# Smu1, WD40 repeat-containing protein SMU1, Mus musculus (entries 1 to 184 of 369)

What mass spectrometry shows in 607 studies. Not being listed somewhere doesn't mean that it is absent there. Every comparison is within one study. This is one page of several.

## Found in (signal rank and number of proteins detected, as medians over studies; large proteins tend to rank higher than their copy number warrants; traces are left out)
- activated CD4+ T cells; #430 of 4600 (2 studies, 380 to 480)
- MIN6 cells; #510 of 5600 (2 studies, 150 to 870)
- spinal cord neural stem cells; #530 of 5400 (1 study)
- somites; #640 of 7500 (1 study)
- hepatoma cells; #700 of 8600 (1 study)
- B cells; #590 of 6000 (3 studies, 200 to 1900)
- activated B cells; #680 of 7800 (2 studies, 560 to 800)
- lung adenocarcinoma cells; #580 of 5500 (1 study)
- anterior presomitic mesoderm; #690 of 7500 (1 study)
- posterior presomitic mesoderm; #710 of 7400 (1 study)
- spleen B cells; #630 of 5900 (2 studies, 530 to 740)
- spermatocytes; #700 of 7000 (1 study)
- blood progenitor cells; #760 of 8300 (1 study)
- naive CD8+ T cells; #580 of 4700 (2 studies, 520 to 630)
- kidney medullary cells; #570 of 4200 (1 study)
- retinal progenitor cells; #600 of 4700 (1 study)
- pancreatic epithelial cells; #670 of 5400 (1 study)
- spleen T cells; #530 of 3300 (1 study)
- B16-F10 cells; #800 of 7400 (1 study)
- activated splenocytes; #690 of 5000 (1 study)
- forebrain excitatory neurons; #670 of 4700 (1 study)
- bone marrow pro/pre-B cells; #640 of 4200 (1 study)
- pluripotent stem cells; #840 of 7000 (1 study)
- B16 cells; #760 of 5600 (1 study)
- primary myoblasts; #720 of 5000 (2 studies, 710 to 740)
- gastruloids; #750 of 5000 (1 study)
- mIMCD-3 cells; #750 of 5100 (2 studies, 510 to 990)
- T cells; #750 of 5100 (4 studies, 520 to 910)
- naive CD4+ T cells; #630 of 3500 (4 studies, 540 to 980)
- head; #820 of 5800 (1 study)
- LLC cells; #800 of 5500 (1 study)
- CD4+ T cells; #880 of 6600 (8 studies, middle half 640 to 1100)
- MH22a cells; #870 of 6300 (1 study)
- muscle satellite cells; #570 of 2700 (1 study)
- Th2 cells; #930 of 7200 (2 studies, 150 to 1700)
- NSC-34 cells; #880 of 6300 (1 study)
- N9 microglia; #880 of 6300 (1 study)
- preCFU-E bone marrow progenitors; #740 of 4400 (1 study)
- CGR8 cells; #870 of 6000 (1 study)
- CD8+ T cells; #910 of 6500 (15 studies, middle half 810 to 1100)
- colon epithelium (Mus musculus with Citrobacter rodentium); #910 of 6300 (1 study)
- Hoxb8-FL cells; #580 of 2600 (1 study)
- cytotoxic T cells; #930 of 6600 (5 studies, 780 to 1000)
- embryo head; #980 of 7400 (1 study)
- iKras PDAC cells; #820 of 5100 (1 study)
- lineage-negative bone marrow cells; #740 of 4000 (1 study)
- cardiac outflow tract; #920 of 6200 (1 study)
- cerebral microvessels; #570 of 2300 (1 study)
- GT1-7 cells; #780 of 4200 (1 study)
- embryonic stem cells; #860 of 4900 (26 studies, middle half 710 to 1100)
- Neuro-2a cells; #1000 of 6900 (3 studies, 750 to 1400)
- neural retina; #980 of 6200 (2 studies, 780 to 1200)
- marginal zone B cells; #870 of 4900 (1 study)
- splenic marginal zone B cells; #870 of 4900 (1 study)
- blood myeloid cells; #970 of 6000 (1 study)
- thymus; #1100 of 7800 (3 studies, 920 to 1700)
- MutuDC cells; #1000 of 6400 (1 study)
- spinal cord macrophages; #1200 of 8400 (1 study)
- preMegE bone marrow progenitors; #850 of 4200 (1 study)
- T-cell blasts; #840 of 4100 (1 study)
- muscle stem cells; #1000 of 5900 (2 studies, 920 to 1100)
- ML-1 cells; #1100 of 7000 (1 study)
- tail tendon; #660 of 2300 (1 study)
- alveolar type 2 cells; #840 of 3700 (1 study)
- lung fibroblasts; #1200 of 7100 (1 study)
- Hoxb8 progenitor cells; #950 of 4800 (1 study)
- immortalized bone marrow-derived macrophages; #920 of 4400 (5 studies, 390 to 1800)
- neural progenitor cells; #950 of 4600 (2 studies, 720 to 1200)
- small cell lung cancer cells; #1100 of 5700 (1 study)
- cortical thymic epithelial cells; #760 of 2900 (1 study)
- dentate gyrus granule cell layer; #860 of 3700 (1 study)
- natural killer cells; #960 of 4600 (2 studies, 830 to 1100)
- spermatogonia; #1100 of 5900 (2 studies, 770 to 1500)
- lymph node T cells; #1200 of 7000 (1 study)
- IMG microglial cells; #1300 of 7700 (2 studies, 1200 to 1400)
- small intestine epithelium; #970 of 4200 (2 studies, 820 to 1100)
- pancreatic cancer organoids; #1100 of 5100 (1 study)
- neural stem cells; #900 of 3600 (4 studies, 720 to 1400)
- ovary; #1300 of 6900 (2 studies, 1100 to 1400)
- Ba/F3 cells; #1100 of 4900 (3 studies, 630 to 1100)
- AML cells; #1200 of 5600 (1 study)
- intestinal organoids; #1100 of 4600 (3 studies, 1000 to 1900)
- fibroblasts; #1200 of 6400 (2 studies, 1000 to 1500)
- glomeruli; #1600 of 9700 (1 study)
- round spermatids; #1200 of 6100 (2 studies, 990 to 1500)
- MEF cells; #1100 of 5100 (1 study)
- bone marrow monocytes; #1000 of 4100 (1 study)
- rod photoreceptors; #520 of 1100 (1 study)
- macrophages; #1200 of 5500 (2 studies, 970 to 1500)
- neocortex; #1200 of 5100 (1 study)
- cortical GFP-negative cells; #1100 of 3900 (2 studies, 950 to 1200)
- testis; #1300 of 5500 (8 studies, middle half 1200 to 1400)
- CLU177 cells; #1100 of 4100 (1 study)
- Th17 cells; #1200 of 4600 (2 studies, 990 to 1300)
- neuroblastoma tumor; #1600 of 8200 (2 studies, 1500 to 1600)
- spinal cord stem cell cultures; #1200 of 4900 (1 study)
- liver endothelial cells; #1100 of 4100 (1 study)
- embryonic cerebral cortex; #1400 of 6200 (2 studies, 1300 to 1400)
- LM3 cells; #1300 of 5800 (1 study)
- embryonic fibroblasts; #1200 of 5000 (25 studies, middle half 940 to 1600)
- spleen; #1400 of 6600 (11 studies, middle half 1100 to 1800)
- lung tumor; #1300 of 5000 (2 studies, 830 to 1700)
- hematopoietic progenitor cells; #1400 of 6600 (1 study)
- intestinal epithelial cells; #1500 of 7300 (1 study)
- embryo; #1300 of 5400 (2 studies, 750 to 1900)
- immortalized macrophages; #1100 of 3400 (2 studies, 1000 to 1100)
- preosteoclasts; #1400 of 5600 (1 study)
- BV-2 cells; #1400 of 6000 (5 studies, 1200 to 2100)
- pre-B cells; #1000 of 3000 (2 studies, 980 to 1000)
- mammary tumor cells; #960 of 2800 (2 studies, 600 to 1300)
- Hoxb8-derived neutrophils; #1100 of 3900 (1 study)
- leukemia stem cells; #1400 of 6100 (2 studies, 1400 to 1500)
- cortical neurons; #1400 of 5800 (6 studies, 1200 to 2500)
- podocytes; #1400 of 5500 (2 studies, 1200 to 1600)
- microglia; #1500 of 6000 (9 studies, middle half 1000 to 1600)
- bone marrow neutrophils; #1200 of 4000 (3 studies, 920 to 1300)
- pancreatic cancer cells; #1600 of 7100 (1 study)
- osteoclasts; #1100 of 3400 (1 study)
- RAW264.7 cells; #1400 of 4900 (5 studies, 670 to 2100)
- bone marrow; #1300 of 4400 (4 studies, 860 to 1600)
- retina; #1300 of 4500 (12 studies, middle half 970 to 1500)
- KPK cells; #1200 of 3700 (1 study)
- bone marrow-derived dendritic cells; #1100 of 3200 (1 study)
- Y1 cells; #1200 of 3400 (1 study)
- NIH-3T3 cells; #1400 of 4900 (7 studies, 1100 to 2400)
- colon epithelial cells; #1400 of 4700 (5 studies, 1000 to 1600)
- jejunum; #1500 of 5400 (3 studies, 1300 to 1600)
- KP-1 cells; #1200 of 3600 (1 study)
- cortical neurons (Mus musculus with West Nile virus); #1400 of 4800 (1 study)
- J774A.1 cells; #1600 of 5900 (1 study)
- induced regulatory T cells; #1300 of 3800 (1 study)
- cultured microglia; #1700 of 7000 (1 study)
- Pfa1 cells; #1300 of 4100 (1 study)
- Hepa 1-6 cells; #1600 of 6100 (2 studies, 1500 to 1800)
- bone marrow inflammatory monocytes; #1700 of 6700 (1 study)
- kidney glomerulus; #2000 of 8800 (1 study)
- femur; #1700 of 6200 (1 study)
- hepatocytes; #1700 of 6600 (3 studies, 890 to 2300)
- γδT17 cells; #1700 of 6100 (1 study)
- small intestine; #1700 of 6000 (2 studies, 1300 to 2000)
- glomerular endothelial cells; #1400 of 4000 (1 study)
- forebrain; #1900 of 7600 (1 study)
- cortical astrocytes; #1800 of 6500 (1 study)
- C2C12 myotubes; #1600 of 5400 (2 studies)
- blastocyst; #1400 of 4300 (4 studies, 900 to 1600)
- primary neurons; #2100 of 9200 (1 study)
- lung neutrophils; #1400 of 4000 (2 studies, 970 to 1800)
- cancer-associated fibroblasts; #1600 of 5500 (1 study)
- inhibitory forebrain neurons; #1400 of 3800 (1 study)
- pancreas; #1900 of 7400 (2 studies, 1400 to 2400)
- forearm bone; #1800 of 6400 (1 study)
- LSK hematopoietic stem and progenitor cells; #880 of 1500 (1 study)
- skin; #1700 of 5400 (2 studies, 1600 to 1700)
- bone marrow-derived macrophages; #1700 of 5600 (10 studies, middle half 1500 to 1800)
- BMA3.1A7 cells; #1700 of 5500 (1 study)
- activated T cells; #1100 of 2300 (1 study)
- mesangial cells; #1300 of 3500 (1 study)
- splenic CD4+ T cells; #940 of 1700 (1 study)
- lung tumor-derived cells; #970 of 1800 (1 study)
- liver sinusoidal endothelial cells; #1800 of 6500 (1 study)
- C2C12 cells; #1800 of 6100 (2 studies, 1400 to 2200)
- intestine; #1800 of 6000 (4 studies, 880 to 3500)
- type II pneumocytes; #930 of 1600 (1 study)
- reprogrammed hepatocytes; #1400 of 3800 (1 study)
- Hoxb8-derived macrophages; #1700 of 5100 (2 studies, 1600 to 1700)
- large intestine; #2000 of 7300 (1 study)
- AML12 cells; #1500 of 4100 (3 studies, 1300 to 2000)
- blood basophils; #1400 of 3700 (1 study)
- pelvis; #1900 of 6100 (1 study)
- skin fibroblasts; #1800 of 5400 (1 study)
- E0771 cells; #1900 of 6000 (1 study)
- colon (Mus musculus with Citrobacter rodentium); #1700 of 4700 (1 study)
- paw skin; #2000 of 6900 (2 studies, 1800 to 2300)
- alveolar macrophages; #1500 of 4000 (1 study)
- cortical cultures (Mus musculus with Human alphaherpesvirus 1); #1600 of 4100 (1 study)
- MII oocytes; #1800 of 5200 (2 studies, 1700 to 1900)
- cerebellum; #1900 of 6000 (7 studies, 1300 to 2500)
- brain endothelial cells; #1600 of 4300 (5 studies, 1500 to 2200)
- hippocampal CA pyramidal cell layer; #1500 of 3800 (1 study)
- EpH4 cells; #1100 of 1800 (1 study)
- peritoneal macrophages; #2100 of 6800 (1 study)
- thalamus; #2400 of 8800 (1 study)
- gastric epithelial cells; #1700 of 4400 (1 study)
- CT26 cells; #1200 of 2100 (1 study)